Danio rerio 5'-nucleotidase, cytosolic II, like 1 isoform X1 (nt5c2l1)

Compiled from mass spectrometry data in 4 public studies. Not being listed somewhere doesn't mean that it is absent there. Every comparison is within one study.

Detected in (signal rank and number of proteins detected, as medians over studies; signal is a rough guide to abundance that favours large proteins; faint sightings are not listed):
* atrium; no. 1100 of 5300 (1 study)
* heart; no. 540 of 1200 (1 study)
* ventricle; no. 2000 of 5000 (1 study)
* sperm; no. 2300 of 4700 (1 study)
* embryo; no. 5300 of 7700 (1 study)